GEO09635p1 (Dmel\CG13315), Drosophila melanogaster

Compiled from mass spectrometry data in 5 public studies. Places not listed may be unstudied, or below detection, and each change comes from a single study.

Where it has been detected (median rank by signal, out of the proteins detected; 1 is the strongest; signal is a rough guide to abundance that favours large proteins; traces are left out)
  head | #1600 of 5300 (3 studies, 1000 to 3400)

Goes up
  POLγ exonuclease-deficient mtDNA mutator vs tamas wild-type control, in fat body of third instar Drosophila melanogaster larvae: 17× (n=4)

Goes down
  P. entomophila infection (6 h) vs uninfected, in dissected guts of adult male Drosophila melanogaster: 3.9× (n=5)
  P. entomophila infection (16 h) vs uninfected, in dissected guts of adult male Drosophila melanogaster: 10× (n=5)
  P. entomophila infection (16 h) vs uninfected, in dissected guts of adult female Drosophila melanogaster: 5.3× (n=5)